## 3-hydroxybutyryl CoA dehydrogenase (NCU09553) in Neurospora crassa

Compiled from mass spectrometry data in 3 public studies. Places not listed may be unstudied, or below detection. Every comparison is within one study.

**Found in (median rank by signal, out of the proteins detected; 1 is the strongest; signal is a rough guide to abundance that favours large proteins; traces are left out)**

- conidia — rank 1200 of 3600 (1 study)
- cultured cells — rank 1200 of 3200 (2 studies, 1100 to 1300)
- mycelium — rank 2000 of 3600 (1 study)